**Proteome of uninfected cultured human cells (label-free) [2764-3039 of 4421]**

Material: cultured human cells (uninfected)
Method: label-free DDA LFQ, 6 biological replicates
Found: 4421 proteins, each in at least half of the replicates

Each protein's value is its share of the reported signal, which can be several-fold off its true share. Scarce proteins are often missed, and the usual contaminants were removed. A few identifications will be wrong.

2764. MTIF2 Translation initiation factor IF-2, mitochondrial [P46199]  20 ppm
2765. GMNN Geminin [O75496]  20 ppm
2766. BOLA3 BolA-like protein 3 [Q53S33]  20 ppm, found in 5 of 6
2767. TSSC4 U5 small nuclear ribonucleoprotein TSSC4 [Q9Y5U2]  20 ppm
2768. TXN2 Thioredoxin, mitochondrial [Q99757]  20 ppm
2769. UBQLN2 Ubiquilin-2 [Q9UHD9]  20 ppm
2770. CISD1 CDGSH iron-sulfur domain-containing protein 1 [Q9NZ45]  20 ppm, found in 5 of 6
2771. SBNO1 Protein strawberry notch homolog 1 [A3KN83]  20 ppm
2772. SEC63 Translocation protein SEC63 homolog [Q9UGP8]  20 ppm
2773. GAA Lysosomal alpha-glucosidase [P10253]  20 ppm
2774. ATAD3B ATPase family AAA domain-containing protein 3B [Q5T9A4]  20 ppm
2775. TLK2 Serine/threonine-protein kinase tousled-like 2 [Q86UE8]  20 ppm
2776. ZNF830 Zinc finger protein 830 [Q96NB3]  20 ppm
2777. ATAD2 ATPase family AAA domain-containing protein 2 [Q6PL18]  20 ppm
2778. KIF20A Kinesin-like protein KIF20A [O95235]  20 ppm
2779. INA Alpha-internexin [Q16352]  20 ppm
2780. IPO9 Importin-9 [Q96P70]  20 ppm
2781. NUSAP1 Nucleolar and spindle-associated protein 1 [Q9BXS6]  20 ppm
2782. UBE2A Ubiquitin-conjugating enzyme E2 A [P49459]  20 ppm
2783. KCTD5 BTB/POZ domain-containing protein KCTD5 [Q9NXV2]  20 ppm
2784. MSI1 RNA-binding protein Musashi homolog 1 [O43347]  20 ppm
2785. DHX33 ATP-dependent RNA helicase DHX33 [Q9H6R0]  20 ppm
2786. ANK3 Ankyrin-3 [Q12955]  20 ppm
2787. PPP4C Serine/threonine-protein phosphatase 4 catalytic subunit [P60510]  20 ppm
2788. ILVBL 2-hydroxyacyl-CoA lyase 2 [A1L0T0]  20 ppm
2789. CUTC Copper homeostasis protein cutC homolog [Q9NTM9]  20 ppm
2790. NEMF Ribosome quality control complex subunit NEMF [O60524]  20 ppm
2791. VPS45 Vacuolar protein sorting-associated protein 45 [Q9NRW7]  20 ppm
2792. FASTKD5 FAST kinase domain-containing protein 5, mitochondrial [Q7L8L6]  20 ppm
2793. CGGBP1 CGG triplet repeat-binding protein 1 [Q9UFW8]  20 ppm
2794. COX7A2L Cytochrome c oxidase subunit 7A2-like, mitochondrial [O14548]  20 ppm
2795. GPX1 Glutathione peroxidase 1 [P07203]  20 ppm
2796. S100A10 Protein S100-A10 [P60903]  20 ppm
2797. MOV10 Helicase MOV-10 [Q9HCE1]  20 ppm
2798. MTCH1 Mitochondrial carrier homolog 1 [Q9NZJ7]  20 ppm
2799. TERF2 Telomeric repeat-binding factor 2 [Q15554]  20 ppm
2800. PPP6C Serine/threonine-protein phosphatase 6 catalytic subunit [O00743]  20 ppm
2801. DPM1 Dolichol-phosphate mannosyltransferase subunit 1 [O60762]  20 ppm
2802. TSR2 Pre-rRNA-processing protein TSR2 homolog [Q969E8]  20 ppm
2803. TIMM29 Mitochondrial import inner membrane translocase subunit Tim29 [Q9BSF4]  20 ppm, found in 5 of 6
2804. ASRGL1 Isoaspartyl peptidase/L-asparaginase [Q7L266]  20 ppm
2805. SPC25 Kinetochore protein Spc25 [Q9HBM1]  20 ppm
2806. CCS Copper chaperone for superoxide dismutase [O14618]  20 ppm
2807. RIC8A Chaperone Ric-8A [Q9NPQ8]  20 ppm
2808. VPS29 Vacuolar protein sorting-associated protein 29 [Q9UBQ0]  20 ppm
2809. SKIC8 Superkiller complex protein 8 [Q9GZS3]  20 ppm
2810. OTUD6B Deubiquitinase OTUD6B [Q8N6M0]  20 ppm, found in 5 of 6
2811. UTP25 U3 small nucleolar RNA-associated protein 25 homolog [Q68CQ4]  20 ppm
2812. DHX40 Probable ATP-dependent RNA helicase DHX40 [Q8IX18]  20 ppm
2813. RAMAC RNA guanine-N7 methyltransferase activating subunit [Q9BTL3]  20 ppm
2814. PITHD1 PITH domain-containing protein 1 [Q9GZP4]  19 ppm
2815. GCLC Glutamate--cysteine ligase catalytic subunit [P48506]  19 ppm
2816. RBM7 RNA-binding protein 7 [Q9Y580]  19 ppm
2817. GPRASP2 G-protein coupled receptor-associated sorting protein 2 [Q96D09]  19 ppm
2818. GGA1 ADP-ribosylation factor-binding protein GGA1 [Q9UJY5]  19 ppm
2819. GGCT Gamma-glutamylcyclotransferase [O75223]  19 ppm
2820. PML Protein PML [P29590]  19 ppm
2821. TMEM43 Transmembrane protein 43 [Q9BTV4]  19 ppm
2822. ARL2BP ADP-ribosylation factor-like protein 2-binding protein [Q9Y2Y0]  19 ppm
2823. SRBD1 S1 RNA-binding domain-containing protein 1 [Q8N5C6]  19 ppm
2824. MAVS Mitochondrial antiviral-signaling protein [Q7Z434]  19 ppm
2825. DRG2 Developmentally-regulated GTP-binding protein 2 [P55039]  19 ppm
2826. POLA2 DNA polymerase alpha subunit B [Q14181]  19 ppm
2827. SREK1 Splicing regulatory glutamine/lysine-rich protein 1 [Q8WXA9]  19 ppm
2828. ITCH E3 ubiquitin-protein ligase Itchy homolog [Q96J02]  19 ppm
2829. HAUS6 HAUS augmin-like complex subunit 6 [Q7Z4H7]  19 ppm
2830. NGRN Neugrin [Q9NPE2]  19 ppm
2831. NCAPD3 Condensin-2 complex subunit D3 [P42695]  19 ppm
2832. ABHD10 Palmitoyl-protein thioesterase ABHD10, mitochondrial [Q9NUJ1]  19 ppm
2833. ALDH4A1 Delta-1-pyrroline-5-carboxylate dehydrogenase, mitochondrial [P30038]  19 ppm
2834. NUBP2 Cytosolic Fe-S cluster assembly factor NUBP2 [Q9Y5Y2]  19 ppm
2835. HPF1 Histone PARylation factor 1 [Q9NWY4]  19 ppm
2836. HIGD2A HIG1 domain family member 2A, mitochondrial [Q9BW72]  19 ppm
2837. MAP3K7 Mitogen-activated protein kinase kinase kinase 7 [O43318]  19 ppm
2838. POLR2I DNA-directed RNA polymerase II subunit RPB9 [P36954]  19 ppm
2839. PPP4R3A Serine/threonine-protein phosphatase 4 regulatory subunit 3A [Q6IN85]  19 ppm
2840. MPP1 55 kDa erythrocyte membrane protein [Q00013]  19 ppm
2841. MYEF2 Myelin expression factor 2 [Q9P2K5]  19 ppm
2842. NCOR1 Nuclear receptor corepressor 1 [O75376]  19 ppm
2843. ILK Scaffold protein ILK [Q13418]  19 ppm
2844. GCAT 2-amino-3-ketobutyrate coenzyme A ligase, mitochondrial [O75600]  19 ppm
2845. STXBP3 Syntaxin-binding protein 3 [O00186]  19 ppm
2846. MTPAP Poly(A) RNA polymerase, mitochondrial [Q9NVV4]  19 ppm
2847. MYH14 Myosin-14 [Q7Z406]  19 ppm
2848. PEX5 Peroxisomal targeting signal 1 receptor [P50542]  19 ppm
2849. HTRA2 Serine protease HTRA2, mitochondrial [O43464]  19 ppm
2850. CENPT Centromere protein T [Q96BT3]  19 ppm, found in 5 of 6
2851. STK4 Serine/threonine-protein kinase 4 [Q13043]  19 ppm
2852. CDC40 Pre-mRNA-processing factor 17 [O60508]  19 ppm
2853. TBRG4 FAST kinase domain-containing protein 4 [Q969Z0]  19 ppm
2854. ALDH16A1 Aldehyde dehydrogenase family 16 member A1 [Q8IZ83]  19 ppm
2855. ARMC1 Armadillo repeat-containing protein 1 [Q9NVT9]  19 ppm
2856. PAK1IP1 p21-activated protein kinase-interacting protein 1 [Q9NWT1]  19 ppm
2857. BPHL Serine hydrolase BPHL [Q86WA6]  19 ppm, found in 5 of 6
2858. NLE1 Notchless protein homolog 1 [Q9NVX2]  19 ppm, found in 5 of 6
2859. CHMP3 Charged multivesicular body protein 3 [Q9Y3E7]  19 ppm
2860. CHMP4A Charged multivesicular body protein 4a [Q9BY43]  19 ppm
2861. RNF214 RING finger protein 214 [Q8ND24]  19 ppm
2862. LYPLA2 Acyl-protein thioesterase 2 [O95372]  19 ppm
2863. UPF2 Regulator of nonsense transcripts 2 [Q9HAU5]  19 ppm
2864. NSRP1 Nuclear speckle splicing regulatory protein 1 [Q9H0G5]  19 ppm
2865. SLIT2 Slit homolog 2 protein [O94813]  19 ppm
2866. BRCC3 Lys-63-specific deubiquitinase BRCC36 [P46736]  19 ppm
2867. GON7 EKC/KEOPS complex subunit GON7 [Q9BXV9]  19 ppm
2868. GFUS GDP-L-fucose synthase [Q13630]  19 ppm
2869. MNAT1 CDK-activating kinase assembly factor MAT1 [P51948]  19 ppm
2870. VPS26A Vacuolar protein sorting-associated protein 26A [O75436]  19 ppm
2871. VPS72 Vacuolar protein sorting-associated protein 72 homolog [Q15906]  19 ppm
2872. NSD1 Histone-lysine N-methyltransferase, H3 lysine-36 specific [Q96L73]  19 ppm
2873. EMC8 ER membrane protein complex subunit 8 [O43402]  19 ppm
2874. NPTN Neuroplastin [Q9Y639]  19 ppm
2875. CAPN1 Calpain-1 catalytic subunit [P07384]  18 ppm
2876. MRPL52 Large ribosomal subunit protein mL52 [Q86TS9]  18 ppm
2877. CLCC1 Chloride channel CLIC-like protein 1 [Q96S66]  18 ppm
2878. RBMXL1 RNA binding motif protein, X-linked-like-1 [Q96E39]  18 ppm
2879. MCL1 Induced myeloid leukemia cell differentiation protein Mcl-1 [Q07820]  18 ppm
2880. SCAMP2 Secretory carrier-associated membrane protein 2 [O15127]  18 ppm
2881. EMC10 ER membrane protein complex subunit 10 [Q5UCC4]  18 ppm
2882. ECHDC1 Ethylmalonyl-CoA decarboxylase [Q9NTX5]  18 ppm
2883. RSRC2 Arginine/serine-rich coiled-coil protein 2 [Q7L4I2]  18 ppm
2884. ABCD3 ATP-binding cassette sub-family D member 3 [P28288]  18 ppm
2885. TTF2 Transcription termination factor 2 [Q9UNY4]  18 ppm
2886. B2M Beta-2-microglobulin [P61769]  18 ppm, found in 5 of 6
2887. MYO1B Unconventional myosin-Ib [O43795]  18 ppm
2888. PTER N-acetyltaurine hydrolase [Q96BW5]  18 ppm
2889. CEP131 Centrosomal protein of 131 kDa [Q9UPN4]  18 ppm
2890. BORCS6 BLOC-1-related complex subunit 6 [Q96GS4]  18 ppm
2891. ASCC2 Activating signal cointegrator 1 complex subunit 2 [Q9H1I8]  18 ppm
2892. TMUB1 Transmembrane and ubiquitin-like domain-containing protein 1 [Q9BVT8]  18 ppm, found in 5 of 6
2893. RDH13 Retinol dehydrogenase 13 [Q8NBN7]  18 ppm
2894. ATF1 Cyclic AMP-dependent transcription factor ATF-1 [P18846]  18 ppm
2895. THOC6 THO complex subunit 6 [Q86W42]  18 ppm
2896. ANAPC1 Anaphase-promoting complex subunit 1 [Q9H1A4]  18 ppm
2897. HMGN4 High mobility group nucleosome-binding domain-containing protein 4 [O00479]  18 ppm
2898. GPX4 Phospholipid hydroperoxide glutathione peroxidase GPX4 [P36969]  18 ppm
2899. EPN1 Epsin-1 [Q9Y6I3]  18 ppm
2900. DCAF1 DDB1- and CUL4-associated factor 1 [Q9Y4B6]  18 ppm
2901. WARS2 Tryptophan--tRNA ligase, mitochondrial [Q9UGM6]  18 ppm
2902. RFK Riboflavin kinase [Q969G6]  18 ppm
2903. LYRM4 LYR motif-containing protein 4 [Q9HD34]  18 ppm
2904. NECAP2 Adaptin ear-binding coat-associated protein 2 [Q9NVZ3]  18 ppm
2905. CNOT2 CCR4-NOT transcription complex subunit 2 [Q9NZN8]  18 ppm
2906. PAIP1 Polyadenylate-binding protein-interacting protein 1 [Q9H074]  18 ppm
2907. RAI14 Ankycorbin [Q9P0K7]  18 ppm
2908. DRAP1 Dr1-associated corepressor [Q14919]  18 ppm
2909. RAB3GAP2 Rab3 GTPase-activating protein non-catalytic subunit [Q9H2M9]  18 ppm
2910. POLR3C DNA-directed RNA polymerase III subunit RPC3 [Q9BUI4]  18 ppm
2911. TFCP2 Alpha-globin transcription factor CP2 [Q12800]  18 ppm
2912. SEC24B Protein transport protein Sec24B [O95487]  18 ppm
2913. CUL5 Cullin-5 [Q93034]  18 ppm
2914. GSK3B Glycogen synthase kinase-3 beta [P49841]  18 ppm
2915. ACOT9 Acyl-coenzyme A thioesterase 9, mitochondrial [Q9Y305]  18 ppm
2916. MFF Mitochondrial fission factor [Q9GZY8]  18 ppm
2917. TSG101 Tumor susceptibility gene 101 protein [Q99816]  18 ppm
2918. SLU7 Pre-mRNA-splicing factor SLU7 [O95391]  18 ppm
2919. CENPE Centromere-associated protein E [Q02224]  18 ppm, found in 5 of 6
2920. XPO7 Exportin-7 [Q9UIA9]  18 ppm
2921. RCL1 RNA 3'-terminal phosphate cyclase-like protein [Q9Y2P8]  18 ppm
2922. UBQLN4 Ubiquilin-4 [Q9NRR5]  18 ppm
2923. SETD1A Histone-lysine N-methyltransferase SETD1A [O15047]  18 ppm
2924. ISOC1 Isochorismatase domain-containing protein 1 [Q96CN7]  18 ppm
2925. CHID1 Chitinase domain-containing protein 1 [Q9BWS9]  18 ppm
2926. LSR Lipolysis-stimulated lipoprotein receptor [Q86X29]  18 ppm
2927. OCLN Occludin [Q16625]  18 ppm
2928. TST Thiosulfate sulfurtransferase [Q16762]  18 ppm, found in 5 of 6
2929. ALDH3A2 Aldehyde dehydrogenase family 3 member A2 [P51648]  18 ppm
2930. PLD3 5'-3' exonuclease PLD3 [Q8IV08]  18 ppm
2931. PDF Peptide deformylase, mitochondrial [Q9HBH1]  18 ppm, found in 5 of 6
2932. EXOC4 Exocyst complex component 4 [Q96A65]  18 ppm
2933. TEX264 Testis-expressed protein 264 [Q9Y6I9]  17 ppm
2934. PTPA Serine/threonine-protein phosphatase 2A activator [Q15257]  17 ppm
2935. ZNF346 Zinc finger protein 346 [Q9UL40]  17 ppm
2936. EIF4G3 Eukaryotic translation initiation factor 4 gamma 3 [O43432]  17 ppm
2937. GLRX5 Glutaredoxin-related protein 5, mitochondrial [Q86SX6]  17 ppm
2938. CFAP20 Cilia- and flagella-associated protein 20 [Q9Y6A4]  17 ppm
2939. SP3 Transcription factor Sp3 [Q02447]  17 ppm
2940. NCKAP1 Nck-associated protein 1 [Q9Y2A7]  17 ppm
2941. NFRKB Nuclear factor related to kappa-B-binding protein [Q6P4R8]  17 ppm
2942. SACM1L Phosphatidylinositol-3-phosphatase SAC1 [Q9NTJ5]  17 ppm
2943. P4HA2 Prolyl 4-hydroxylase subunit alpha-2 [O15460]  17 ppm
2944. ARIH1 E3 ubiquitin-protein ligase ARIH1 [Q9Y4X5]  17 ppm
2945. BLOC1S2 Biogenesis of lysosome-related organelles complex 1 subunit 2 [Q6QNY1]  17 ppm
2946. ECSIT Evolutionarily conserved signaling intermediate in Toll pathway, mitochondrial [Q9BQ95]  17 ppm
2947. CENPH Centromere protein H [Q9H3R5]  17 ppm
2948. HMCES Abasic site processing protein HMCES [Q96FZ2]  17 ppm
2949. TRIP11 Thyroid receptor-interacting protein 11 [Q15643]  17 ppm
2950. OSBPL11 Oxysterol-binding protein-related protein 11 [Q9BXB4]  17 ppm
2951. ERVK3-1 Endogenous retrovirus group K3 member 1 [B3KNS4]  17 ppm
2952. DCTN5 Dynactin subunit 5 [Q9BTE1]  17 ppm
2953. EIF4ENIF1 Eukaryotic translation initiation factor 4E transporter [Q9NRA8]  17 ppm
2954. FRA10AC1 Protein FRA10AC1 [Q70Z53]  17 ppm
2955. STX18 Syntaxin-18 [Q9P2W9]  17 ppm
2956. GSN Gelsolin [P06396]  17 ppm
2957. ORC3 Origin recognition complex subunit 3 [Q9UBD5]  17 ppm
2958. TSC2 Tuberin [P49815]  17 ppm
2959. FDX1 Adrenodoxin, mitochondrial [P10109]  17 ppm
2960. THOC7 THO complex subunit 7 [Q6I9Y2]  17 ppm
2961. TAX1BP3 Tax1-binding protein 3 [O14907]  17 ppm
2962. PHF8 Histone lysine demethylase PHF8 [Q9UPP1]  17 ppm
2963. STK24 Serine/threonine-protein kinase 24 [Q9Y6E0]  17 ppm
2964. RPP25 Ribonuclease P protein subunit p25 [Q9BUL9]  17 ppm
2965. SMARCC2 SWI/SNF complex subunit SMARCC2 [Q8TAQ2]  17 ppm
2966. ARID3B AT-rich interactive domain-containing protein 3B [Q8IVW6]  17 ppm
2967. MYO1C Unconventional myosin-Ic [O00159]  17 ppm
2968. CDK6 Cyclin-dependent kinase 6 [Q00534]  17 ppm
2969. PTPN23 Tyrosine-protein phosphatase non-receptor type 23 [Q9H3S7]  17 ppm, found in 4 of 6
2970. POU2F1 POU domain, class 2, transcription factor 1 [P14859]  17 ppm
2971. ABCF3 ATP-binding cassette sub-family F member 3 [Q9NUQ8]  17 ppm
2972. ARPIN Arpin [Q7Z6K5]  17 ppm
2973. HAGH Hydroxyacylglutathione hydrolase, mitochondrial [Q16775]  17 ppm, found in 5 of 6
2974. B3GAT3 Galactosylgalactosylxylosylprotein 3-beta-glucuronosyltransferase 3 [O94766]  17 ppm
2975. TOX4 TOX high mobility group box family member 4 [O94842]  17 ppm
2976. MPP2 MAGUK p55 subfamily member 2 [Q14168]  17 ppm
2977. NUP37 Nucleoporin Nup37 [Q8NFH4]  17 ppm
2978. RPUSD2 Pseudouridylate synthase RPUSD2 [Q8IZ73]  17 ppm
2979. LAMTOR2 Ragulator complex protein LAMTOR2 [Q9Y2Q5]  17 ppm
2980. DYNC1LI2 Cytoplasmic dynein 1 light intermediate chain 2 [O43237]  17 ppm
2981. HARS2 Histidine--tRNA ligase, mitochondrial [P49590]  17 ppm
2982. CTDSPL2 CTD small phosphatase-like protein 2 [Q05D32]  17 ppm
2983. RPL3L Ribosomal protein uL3-like [Q92901]  17 ppm
2984. NDUFB5 NADH dehydrogenase [ubiquinone] 1 beta subcomplex subunit 5, mitochondrial [O43674]  17 ppm, found in 5 of 6
2985. BOD1 Biorientation of chromosomes in cell division protein 1 [Q96IK1]  17 ppm
2986. NCK1 SH2/SH3 adapter protein NCK1 [P16333]  17 ppm
2987. ATP5MJ ATP synthase F(0) complex subunit j, mitochondrial [P56378]  17 ppm, found in 5 of 6
2988. WAPL Wings apart-like protein homolog [Q7Z5K2]  17 ppm
2989. EARS2 Nondiscriminating glutamyl-tRNA synthetase EARS2, mitochondrial [Q5JPH6]  17 ppm
2990. SMARCD2 SWI/SNF-related matrix-associated actin-dependent regulator of chromatin subfamily D member 2 [Q92925]  17 ppm
2991. RAP1GDS1 Rap1 GTPase-GDP dissociation stimulator 1 [P52306]  17 ppm
2992. SRPK2 SRSF protein kinase 2 [P78362]  17 ppm
2993. MAEA E3 ubiquitin-protein transferase MAEA [Q7L5Y9]  17 ppm
2994. MED22 Mediator of RNA polymerase II transcription subunit 22 [Q15528]  17 ppm
2995. RABIF Guanine nucleotide exchange factor MSS4 [P47224]  17 ppm, found in 5 of 6
2996. CHCHD10 Coiled-coil-helix-coiled-coil-helix domain-containing protein 10, mitochondrial [Q8WYQ3]  17 ppm, found in 5 of 6
2997. RMDN3 Regulator of microtubule dynamics protein 3 [Q96TC7]  17 ppm
2998. DNAAF10 Dynein axonemal assembly factor 10 [Q96MX6]  17 ppm
2999. MRPL33 Large ribosomal subunit protein bL33m [O75394]  17 ppm
3000. UBXN7 UBX domain-containing protein 7 [O94888]  17 ppm
3001. FRG1 Protein FRG1 [Q14331]  17 ppm
3002. CDC34 Ubiquitin-conjugating enzyme E2 R1 [P49427]  16 ppm
3003. EEFSEC Selenocysteine-specific elongation factor [P57772]  16 ppm
3004. GRN Progranulin [P28799]  16 ppm
3005. EXOG Nuclease EXOG, mitochondrial [Q9Y2C4]  16 ppm
3006. OSBPL8 Oxysterol-binding protein-related protein 8 [Q9BZF1]  16 ppm
3007. NCBP1 Nuclear cap-binding protein subunit 1 [Q09161]  16 ppm
3008. RAB9A Ras-related protein Rab-9A [P51151]  16 ppm
3009. EPHX1 Epoxide hydrolase 1 [P07099]  16 ppm
3010. RNASEH2C Ribonuclease H2 subunit C [Q8TDP1]  16 ppm
3011. SSNA1 Microtubule nucleation factor SSNA1 [O43805]  16 ppm
3012. SPTY2D1 Protein SPT2 homolog [Q68D10]  16 ppm
3013. GPATCH8 G patch domain-containing protein 8 [Q9UKJ3]  16 ppm
3014. ZBTB10 Zinc finger and BTB domain-containing protein 10 [Q96DT7]  16 ppm
3015. ALDH6A1 Methylmalonate-semialdehyde/malonate-semialdehyde dehydrogenase [acylating], mitochondrial [Q02252]  16 ppm
3016. MRPL12 Large ribosomal subunit protein bL12m [P52815]  16 ppm
3017. GBE1 1,4-alpha-glucan-branching enzyme [Q04446]  16 ppm
3018. DICER1 Endoribonuclease Dicer [Q9UPY3]  16 ppm
3019. AMPD2 AMP deaminase 2 [Q01433]  16 ppm
3020. KAT7 Histone acetyltransferase KAT7 [O95251]  16 ppm
3021. SNTB2 Beta-2-syntrophin [Q13425]  16 ppm
3022. GSTZ1 Maleylacetoacetate isomerase [O43708]  16 ppm
3023. CNOT9 CCR4-NOT transcription complex subunit 9 [Q92600]  16 ppm
3024. MED1 Mediator of RNA polymerase II transcription subunit 1 [Q15648]  16 ppm
3025. MAP7D1 MAP7 domain-containing protein 1 [Q3KQU3]  16 ppm, found in 5 of 6
3026. DCAKD Dephospho-CoA kinase domain-containing protein [Q8WVC6]  16 ppm
3027. DLG1 Disks large homolog 1 [Q12959]  16 ppm
3028. GSTM3 Glutathione S-transferase Mu 3 [P21266]  16 ppm, found in 5 of 6
3029. KAT8 Histone acetyltransferase KAT8 [Q9H7Z6]  16 ppm, found in 5 of 6
3030. BRD8 Bromodomain-containing protein 8 [Q9H0E9]  16 ppm
3031. TIMM23/TIMM23B Mitochondrial import inner membrane translocase subunit Tim23 [O14925]  16 ppm
3032. CDC26 Anaphase-promoting complex subunit CDC26 [Q8NHZ8]  16 ppm
3033. NDUFB1 NADH dehydrogenase [ubiquinone] 1 beta subcomplex subunit 1 [O75438]  16 ppm
3034. SSR1 Translocon-associated protein subunit alpha [P43307]  16 ppm, found in 5 of 6
3035. ARHGEF1 Rho guanine nucleotide exchange factor 1 [Q92888]  16 ppm
3036. RBM5 RNA-binding protein 5 [P52756]  16 ppm
3037. GIT1 ARF GTPase-activating protein GIT1 [Q9Y2X7]  16 ppm
3038. PAXBP1 PAX3- and PAX7-binding protein 1 [Q9Y5B6]  16 ppm
3039. SASS6 Spindle assembly abnormal protein 6 homolog [Q6UVJ0]  16 ppm